== MYO5C Unconventional myosin-Vc, Homo sapiens ==

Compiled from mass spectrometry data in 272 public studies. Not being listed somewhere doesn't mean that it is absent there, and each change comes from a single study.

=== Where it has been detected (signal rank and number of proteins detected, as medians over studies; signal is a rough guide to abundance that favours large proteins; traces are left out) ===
RCC4 cells  #400 of 6300 (1 study)
MCF7 and T47D cells  #590 of 7400 (1 study)
RERF-LC-KJ cells  #600 of 3300 (1 study)
hematopoietic stem cells  #700 of 3500 (1 study)
imBMEP-A cells  #810 of 3500 (1 study)
ABC-1 cells  #800 of 3300 (1 study)
stem cell-derived islets  #1000 of 4700 (1 study)
GP2d cells  #1200 of 6200 (1 study)
temporal lobe  #960 of 3800 (1 study)
occipital cortex  #1100 of 3800 (1 study)
T47D cells  #1300 of 5200 (6 studies, 1100 to 2600)
MCF7-TR cells  #1000 of 3100 (1 study)
KM12L4a cells  #1500 of 5600 (1 study)
NALM-6 cells  #1800 of 8100 (1 study)
exocrine pancreas parenchyma  #1500 of 5900 (1 study)
honeycomb cyst airway  #1200 of 3500 (1 study)
pancreas  #1600 of 6200 (3 studies, 690 to 2100)
MCF-7 cells  #1400 of 5000 (27 studies, middle half 1100 to 1800)
prostate cancer organoids  #1900 of 7100 (1 study)
LS180 cells  #2300 of 11000 (1 study)
pancreatic stroma  #1700 of 5300 (1 study)
anterior lens capsule  #1700 of 5500 (1 study)
exocrine pancreas  #1800 of 5800 (2 studies, 1100 to 2400)
retinal pigment epithelium  #2000 of 7100 (1 study)
Ishikawa cells  #1800 of 5400 (2 studies, 1200 to 2300)
ARPE-19 cells  #2200 of 8300 (1 study)
kidney tubules  #1700 of 5000 (1 study)
parietal cortex  #1500 of 3700 (1 study)
glioblastoma stem cells  #1300 of 2500 (1 study)
esophagus  #1800 of 4700 (2 studies, 500 to 3100)
LS1034 cells  #2300 of 7900 (1 study)
H441 cells  #2300 of 7600 (3 studies, 1600 to 2600)
embryoid bodies  #2600 of 9500 (1 study)
sperm  #1900 of 5000 (4 studies, 620 to 5700)
regulatory T cells  #1500 of 3100 (1 study)
patient-derived tumoroids  #2200 of 6600 (1 study)
PEO1 cells  #2200 of 6300 (1 study)
intestine  #1400 of 2600 (1 study)
LNCaP AI cells  #2300 of 6700 (1 study)
iPSC-derived retinal pigment epithelium  #2500 of 7600 (1 study)
pancreatic tumor  #2600 of 8200 (2 studies, 2200 to 3100)
OE33 cells  #2000 of 4600 (2 studies, 790 to 3100)
BeWo b30 cells  #1700 of 3400 (1 study)
differentiated neural progenitor cells  #2300 of 5900 (1 study)
pancreatic tumor epithelium  #1700 of 3200 (1 study)
brain  #1900 of 4300 (2 studies, 1000 to 2900)
colon mucosa  #2100 of 4900 (1 study)
small airway  #1600 of 2600 (1 study)
VCaP cells  #2600 of 7100 (1 study)
colon goblet cells  #2600 of 6800 (1 study)
OV231 cells  #2700 of 7200 (1 study)
blood outgrowth endothelial cells  #2900 of 8300 (1 study)
A375 cells  #2500 of 5800 (6 studies, 1500 to 6100)
transplanted colon organoids  #2200 of 4700 (1 study)
prostate cancer cells  #3000 of 8400 (2 studies, 1800 to 4200)
colon organoids  #2400 of 5400 (2 studies, 1500 to 3300)
A549 cells (Homo sapiens with Influenza A virus)  #2800 of 7100 (4 studies, 2300 to 4100)
cultured cancer cells  #3100 of 8300 (1 study)
pancreatic islets  #2600 of 5800 (2 studies, 1000 to 4100)
endothelial colony forming cells  #3100 of 8300 (1 study)
iPSC-derived cardiac cells  #2800 of 6800 (1 study)
A431 cells  #3100 of 7900 (1 study)
BT-549 cells  #2900 of 7000 (1 study)
nasal epithelium ALI culture  #2300 of 4300 (1 study)
medulla oblongata  #1900 of 2900 (1 study)
nasal epithelium ALI culture (Homo sapiens with Severe acute respiratory syndrome coronavirus 2)  #2300 of 4300 (1 study)
HT-29 cells  #3400 of 9100 (3 studies, 2800 to 4000)
A549 cells (Homo sapiens with Influenza B virus)  #2600 of 5300 (1 study)
peripheral blood leukemia cells  #2700 of 5600 (2 studies, 2200 to 3200)
embryonic stem cells  #3200 of 8000 (4 studies, 2900 to 4400)
DAOY cells  #3100 of 7000 (1 study)
A549 cells  #3100 of 7200 (15 studies, middle half 2800 to 4100)
tumor  #2900 of 6200 (1 study)
placenta barrier model  #3100 of 7000 (1 study)
LS174T cells  #2900 of 6000 (1 study)
OVCAR-3 cells  #3500 of 8700 (2 studies, 2000 to 5100)
T cells  #2700 of 5100 (1 study)
Ramos cells  #3100 of 6600 (1 study)
Caco-2 cells  #3200 of 7100 (2 studies, 1400 to 5100)
OV81.2 cells  #3200 of 7200 (1 study)
tumor pericytes  #2900 of 5600 (1 study)
breast tumor  #2700 of 4700 (2 studies, 2200 to 3100)
PC-3 cells  #3400 of 7500 (4 studies, 1500 to 5300)
HUVEC  #3600 of 8500 (1 study)
CD34+ hematopoietic stem/progenitor cells  #3300 of 7000 (1 study)
low-grade serous ovarian cancer cells  #2300 of 3400 (1 study)
BT-474 cells  #3000 of 5800 (4 studies, 1500 to 4000)
kidney tubular epithelial cells  #3800 of 9200 (1 study)
SU.86.86 cells  #3600 of 7900 (1 study)
dermal microvascular endothelial cells  #3200 of 6500 (1 study)
GAMG cells  #3300 of 6600 (1 study)
MDA-MB-231 cells  #3200 of 6300 (8 studies, middle half 2400 to 4700)
SK-BR-3 cells  #3000 of 5700 (2 studies, 2300 to 3800)
bronchoalveolar lavage fluid  #2800 of 4600 (1 study)
Merkel cell carcinoma xenograft tumor (Homo sapiens with Mus musculus)  #4300 of 11000 (1 study)
MCF10A cells  #3600 of 7400 (3 studies, 3100 to 6000)
induced neurons  #3600 of 7600 (1 study)
AML blasts  #3000 of 5000 (1 study)
melanoma  #3400 of 6100 (2 studies, 2900 to 3800)
mammary xenograft tumor (Homo sapiens with Mus musculus)  #3900 of 8100 (1 study)
thyroid gland  #2700 of 4000 (1 study)
MDA-MB-468 cells  #3900 of 8200 (2 studies, 3200 to 4700)
colorectal adenoma  #3100 of 5200 (2 studies, 2800 to 3500)
RKO cells  #3700 of 7300 (3 studies, 2600 to 4500)
HepG2 cells  #3900 of 8000 (8 studies, middle half 3700 to 4200)
SKOV3-IP1 cells  #3500 of 6300 (1 study)
K562 cells  #3900 of 7900 (2 studies, 3800 to 4000)
HCT116 cells  #3600 of 6700 (11 studies, middle half 2800 to 4100)
HPAC cells  #3400 of 6100 (1 study)
colon  #2900 of 4400 (3 studies, 2200 to 4600)
Panc 10.05 cells  #3300 of 5500 (1 study)
colorectal cancer organoids  #3500 of 6300 (2 studies, 3200 to 3800)
HEK293 cells  #4000 of 8200 (8 studies, middle half 2900 to 4600)
BT-20 cells  #4000 of 8100 (1 study)
thoracic aorta  #3700 of 6800 (1 study)
hepatocytes  #3200 of 5200 (1 study)
Calu-3 cells (Homo sapiens with Severe acute respiratory syndrome coronavirus 2)  #3800 of 7400 (4 studies, 2400 to 4700)
KM12 cells  #3400 of 5500 (2 studies, 2700 to 4000)
cardiac endothelial cells  #4200 of 8400 (1 study)
SH-SY5Y cells  #4200 of 8700 (3 studies, 1300 to 5200)
LNCaP cells  #3700 of 6600 (3 studies, 3700 to 4400)
ovarian tumor  #4000 of 7300 (3 studies, 3800 to 4600)
MDA-MB-231-LM2 cells  #3500 of 5600 (1 study)
NCI-H2030 cells  #4200 of 7900 (1 study)
induced pluripotent stem cells  #4200 of 7900 (8 studies, middle half 3900 to 4900)
KM12C cells  #3900 of 6800 (1 study)
colorectal tumor  #4300 of 8000 (2 studies, 4200 to 4300)
foreskin fibroblasts  #4500 of 9000 (1 study)
metastatic pancreatic ductal adenocarcinoma tumor  #4000 of 7000 (1 study)
enteroids  #3800 of 6300 (1 study)
lung  #4700 of 9800 (2 studies, 4300 to 5200)
pancreatic neuroendocrine neoplasm  #4000 of 7000 (1 study)
Hs 578T cells  #3600 of 5500 (1 study)
TT cells  #4400 of 8100 (1 study)
A549-hACE2 cells (Homo sapiens with Severe acute respiratory syndrome coronavirus 2)  #4000 of 6700 (1 study)
A549-hACE2 cells  #4000 of 6700 (1 study)
skin tumor  #4000 of 6500 (1 study)
HEK293T cells  #4200 of 6900 (8 studies, middle half 3700 to 5500)
KM12SM cells  #4100 of 6700 (1 study)
hESC-derived organoids  #4300 of 7200 (1 study)
hippocampal graft (Homo sapiens with Mus musculus)  #4400 of 7600 (1 study)
low-grade serous ovarian carcinoma cell lines  #3800 of 5500 (1 study)
SW620 cells  #4200 of 6800 (3 studies, 2900 to 4600)
PSN1 cells  #4800 of 8900 (1 study)
iPSC-derived neural cells  #4700 of 8300 (1 study)
DLD-1 cells  #4200 of 6600 (3 studies, 3100 to 4300)
MEG-01 cells  #4400 of 7400 (1 study)
Calu-3 cells  #4500 of 7400 (2 studies, 4300 to 4600)
1321N1 cells  #5400 of 11000 (1 study)
NCI-H660 cells  #5100 of 9500 (1 study)
liver endothelial cells  #4800 of 8400 (1 study)
lung endothelial cells  #4900 of 8500 (1 study)
Mast97 cells  #4900 of 8700 (1 study)
Huh7 cells  #5500 of 11000 (1 study)
EGI-1 cells  #4000 of 5800 (1 study)
kidney endothelial cells  #4900 of 8500 (1 study)
U2OS cells  #4400 of 6400 (1 study)
jejunal enteroids  #4500 of 6700 (1 study)
brain endothelial cells  #5100 of 8500 (1 study)
MAST109 cells  #5200 of 8700 (1 study)
aortic endothelial cells  #5200 of 8600 (1 study)
Hep3B2.1-7 cells  #4600 of 6600 (1 study)
SW480 cells  #4900 of 7400 (2 studies, 4700 to 5100)
MM.1S cells  #5300 of 8300 (1 study)
KYSE-270 cells  #5300 of 8300 (1 study)
SK-MEL-28 cells  #6100 of 11000 (1 study)
HEK293 Flp-In cells  #5400 of 8400 (1 study)
Caco-2 cells (Homo sapiens with Severe acute respiratory syndrome coronavirus 2)  #5100 of 7400 (1 study)
mobilized peripheral blood CD34+ cells  #5400 of 8300 (1 study)
gastric cancer cell lines  #5100 of 7500 (1 study)
SW1463 cells  #5500 of 8600 (1 study)
KCNR cells  #5600 of 8700 (1 study)
SNU-C5 cells  #5500 of 8000 (1 study)
SNU-C5 cells (Homo sapiens with Escherichia coli)  #5900 of 9100 (1 study)
COR-L24 cells  #5800 of 8500 (1 study)

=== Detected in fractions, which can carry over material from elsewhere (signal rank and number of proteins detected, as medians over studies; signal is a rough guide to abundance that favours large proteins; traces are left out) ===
seminal plasma, extracellular vesicles  #230 of 2200 (1 study)
LS1034 cells, culture medium  #940 of 5700 (1 study)
BLaER1 cells, chromatin  #1000 of 4800 (1 study)
nasal epithelial cells, mucus  #940 of 4000 (1 study)
bronchial epithelial cells, mucus  #950 of 4000 (1 study)
ASC52telo cells, extracellular vesicles  #1000 of 3700 (1 study)
angular gyrus, sarkosyl-insoluble fraction  #2000 of 7500 (1 study)

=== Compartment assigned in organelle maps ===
centrosome  HEK293 cells
plasma membrane  HEK293 cells

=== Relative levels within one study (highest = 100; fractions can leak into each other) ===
stomach cancer cell lines 100, large intestine cancer cell lines 91, prostate cancer cell lines 91, thyroid cancer cells 81, down to autonomic ganglia cancer cell lines 25
MCF7 cells 100, HCC70 cells 74, LCC2 cells 71, SK-BR-3 cells 63, down to BT-549 cells 25
MCF7 cells 100, HCC1419 cells 89, T47D cells 66, HCC1143 cells 62, down to MDA-MB-157 cells 27
SUM185PE cells 100, MDA-MB-453 cells 89, HCC1599 cells 79, HCC1937 cells 76, down to HCC2157 cells 40
HT-29 cells 100, induced pluripotent stem cells 66, RKO cells 43
embryoid bodies 100, embryonic stem cells 89, foreskin fibroblasts 56
Kasumi-2 cells 100, SUP-B15 cells 98, MHH-CALL-4 cells 95, REH cells 86, down to MOLT-16 cells 9
SU.86.86 cells 100, TT cells 67, KYSE-270 cells 38, COR-L24 cells 29
MCF7 cells 100, A431 cells 21, NCI-H2030 cells 12
fractions of HEK293T cells: microsomes 100, SEC61b-positive ER membrane vesicles 61, whole 37

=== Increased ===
25 µM mitragynine (24 h) vs DMSO vehicle — human HT-29 colorectal adenocarcinoma cells — 1.5-fold (n=5)
day 7 of neuronal induction vs undifferentiated iPSCs — human iPSC-derived cells carrying doxycycline-inducible NGN2, cultured feeder-free — 2.8-fold (n=3)
day 14 of neuronal induction vs undifferentiated iPSCs — human iPSC-derived cells carrying doxycycline-inducible NGN2, cultured feeder-free — 2.7-fold (n=3)
day 3 of neuronal differentiation vs undifferentiated iPSCs — human KOLF2.1J iPSCs differentiated into neurons in culture — 3.3-fold (n=5)
day 7 of neuronal differentiation vs undifferentiated iPSCs — human KOLF2.1J iPSCs differentiated into neurons in culture — 6.9-fold (n=5)
day 10 of neuronal differentiation vs undifferentiated iPSCs — human KOLF2.1J iPSCs differentiated into neurons in culture — 4.2-fold (n=5)
day 14 of neuronal differentiation vs undifferentiated iPSCs — human KOLF2.1J iPSCs differentiated into neurons in culture — 5.2-fold (n=5)
day 21 of neuronal differentiation vs undifferentiated iPSCs — human KOLF2.1J iPSCs differentiated into neurons in culture — 4.9-fold (n=5)
day 21 of differentiation vs day 0 iPSCs — human Ff-I01 iPSCs differentiated into hepatocyte-like cells in 2D culture — 1.9-fold (n=3)
long-term estrogen-deprived (LTED) vs parental, both serum-starved and unstimulated — human MCF7 breast cancer cells — 11-fold (n=3)
long-term estrogen-deprived (LTED) cells in their own estrogen-free medium vs parental cells in normal medium — human MCF7 breast cancer cells — 8.3-fold (n=3)
long-term estrogen deprivation vs parental regular medium — human MCF7 breast cancer cells — 8.3-fold (n=3)
radioresistant vs parental (radiosensitive) — human MDA-MB-231 triple-negative breast cancer cells — 2.1-fold (n=3)
pomalidomide (24 h) vs DMSO — human MM.1S multiple myeloma cells — 1.5-fold (n=2)
YKL-06-102 (24 h) vs DMSO — human MM.1S multiple myeloma cells — 1.4-fold (n=2)
PC3 prostate cancer cells vs benign RWPE-1 cells, both in MEM — human PC3 prostate cancer cells vs human RWPE-1 benign prostate epithelial cells — 1.9-fold (n=3)
day 3 vs day 0 of neuronal induction, 2D culture — human ReNcell neural stem cells differentiated into neurons — 1.4-fold (n=2)
day 8 vs day 0 of neuronal induction, 2D culture — human ReNcell neural stem cells differentiated into neurons — 1.6-fold (n=2)
day 18 vs day 0 of neuronal induction, 2D culture — human ReNcell neural stem cells differentiated into neurons — 3-fold (n=2)
day 8 vs day 0 of neuronal induction, 3D culture — human ReNcell neural stem cells differentiated into neurons — 1.5-fold (n=2)
day 18 vs day 0 of neuronal induction, 3D culture — human ReNcell neural stem cells differentiated into neurons — 1.6-fold (n=2)
palbociclib alone (enlarged) vs palbociclib plus Torin1 for 6 days — human RPE1 cells arrested in G1 with palbociclib — 1.8-fold (n=3)
SW620 vs SW480 cells — human SW620 colorectal adenocarcinoma cells vs human SW480 colorectal adenocarcinoma cells — 1.9-fold (n=3)

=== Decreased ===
cortical organoids (IDMA medium) vs undifferentiated iPSCs — 10-week cortical organoids differentiated from human induced pluripotent stem cells vs human induced pluripotent stem cells (UCLiOO017-A-1 line) — quantified only in iPSC (n=3)
FBL knockdown vs scrambled control, 96 h — cultured human cells — 2.8-fold (n=3)
embryoid bodies vs iPSCs — embryoid bodies differentiated from human hi12 iPSCs vs human hi12 induced pluripotent stem cells — 1.6-fold (n=3)
invasive carcinoma vs FOXJ1-negative epithelium — laser-microdissected epithelial cells from human fallopian tube lesions and high-grade serous carcinoma — 2-fold (n=6)
gefitinib-resistant HCC827/GR vs parental HCC827 — human HCC827 lung adenocarcinoma cells — quantified only in HCC827 parental (n=3)
chronic heat stress 39 °C for 4 days vs 37 °C, wild type — human HEK293T cells — 3-fold (n=3)
Ngn2-induced neurons (18 days) vs hiPSCs — human hiPSC-derived Ngn2-induced neurons vs human hiPSCs — 7.8-fold (n=2)
day 6 vs day 0 of neuronal differentiation — H9 human embryonic stem cells differentiating into induced neurons by NGN2 induction — 1.5-fold (n=2)
day 8 vs day 0 of neuronal differentiation — H9 human embryonic stem cells differentiating into induced neurons by NGN2 induction — 2.2-fold (n=2)
day 10 vs day 0 of neuronal differentiation — H9 human embryonic stem cells differentiating into induced neurons by NGN2 induction — 3.3-fold (n=2)
day 12 vs day 0 of neuronal differentiation — H9 human embryonic stem cells differentiating into induced neurons by NGN2 induction — 4.5-fold (n=2)
day 60 vs day 5 of maturation, cTnC D65A mutant — human iPSC-derived cardiomyocytes — quantified only in D65A day 5 (n=3)
day 17 of differentiation vs day 0 — human induced pluripotent stem cells differentiated into keratinocytes in culture — 1.6-fold (n=5)
passage 0 vs day 17 of differentiation — human induced pluripotent stem cells differentiated into keratinocytes in culture — quantified only in Day 17 (n=5)
day 9 of differentiation vs day 0 iPSCs — human Ff-I01 iPSCs differentiated into hepatocyte-like cells in 2D culture — 2.1-fold (n=3)
day 11 of differentiation vs day 0 iPSCs — human Ff-I01 iPSCs differentiated into hepatocyte-like cells in 2D culture — 1.7-fold (n=3)
compound T (48 h) vs DMSO — human LNCaP cells — 1.6-fold (n=3)
squamous cell carcinoma vs adenocarcinoma — early-stage non-small cell lung cancer tumours — 1.6-fold (n=32)
TGF-β1 (10 days) vs untreated — human MCF10A cells — 1.5-fold (n=2)
tamoxifen-resistant (TAMR) vs parental, both serum-starved and unstimulated — human MCF7 breast cancer cells — 1.6-fold (n=3)
E14 (1 µM, 18 h) vs DMSO — human MM.1S multiple myeloma cells — 2.1-fold (n=4)
500 nM brequinar (7 days) vs DMSO — human PaTu-8902 pancreatic cancer cells — 1.4-fold (n=3)
5 uM brequinar (7 days) vs DMSO — human PaTu-8902 pancreatic cancer cells — 2-fold (n=3)
JNJ-64619178 plus indisulam (96 h) vs DMSO — human PSN1 pancreatic cancer cells — 3.2-fold (n=8)
acidic pH 6.4 vs pH 7.4, both in hypoxia — human SW1222 colorectal cancer cells — 1.7-fold (n=3)
100 mM ethanol for 48 h vs untreated — human VL-17A cells (HepG2 derivative overexpressing alcohol dehydrogenase and CYP2E1) — 1.7-fold (n=5)

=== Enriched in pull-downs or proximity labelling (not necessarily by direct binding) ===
HA-SARS-CoV ORF9b pull-down vs control pull-down — anti-HA pull-downs from human A549 cells expressing HA-tagged viral proteins — 4.4-fold (n=4)
IL-23alpha co-IP vs empty vector, both UV-irradiated — co-immunoprecipitates from transfected human cells — 2-fold (n=3)
APEX2-ULK1 vs APEX2 alone, both with non-targeting siRNA — APEX2 proximity-labelling streptavidin pull-downs from human HEK293 Flp-In T-REx cells — 4.7-fold (n=3)
CPOX-HA pull-down vs mock — anti-HA pull-downs from human HEK293 cells — quantified only in CPOX-HA (n=4)
anti-AAK1 IP from wild-type vs AAK1 knockout cells — anti-AAK1 immunoprecipitates from human hTERT RPE1 cells — 6.7-fold (n=4)
His-VHHp62 pull-down vs beads without VHHp62 — anti-His magnetic bead pull-downs from lysates of human Huh7 cells — 2.4-fold (n=3)
MFN2 pull-down vs IgG control pull-down, in wild-type cells — anti-MFN2 immunoprecipitations from human MShef11 embryonic stem cells vs anti-IgG control immunoprecipitations from human MShef11 embryonic stem cells — 2.2-fold (n=3)
StcE E447D pull-down vs unenriched lysate — StcE E447D mucin pull-downs from human SK-BR-3 breast cancer cell lysate vs human SK-BR-3 breast cancer cell lysate — 120-fold (n=3)
Rab3b-APEX2 pull-down vs NES-APEX2 pull-down — streptavidin pull-downs of biotinylated proteins from human umbilical vein endothelial cells (HUVEC) — 3.2-fold (n=3)

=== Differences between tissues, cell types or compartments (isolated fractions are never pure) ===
milk fat globule membrane fraction vs intact milk fat globules — washed milk fat globules from human breast milk — 4.6-fold higher (n=12)
foreskin fibroblasts vs H9 embryonic stem cells — Homo sapiens — 1.6-fold lower (n=3)
microsomes vs cell lysate — human HEK293T cells expressing cleavable epitope-tagged REEP5 — 3.1-fold higher (n=3)
microsomes vs cell lysate — human HEK293T cells expressing cleavable epitope-tagged SEC61b — 2.6-fold higher (n=3)
HT-29 cells vs iPSCs — Homo sapiens — 1.5-fold higher (n=3)
MoVes vs small EVs — extracellular vesicles from human MDA-MB-231 breast cancer cells — 1.9-fold lower (n=3)
islets vs exocrine tissue, non-pregnant — Homo sapiens — 2.1-fold lower (n=6)
RKO cells vs iPSCs — Homo sapiens — 1.5-fold lower (n=3)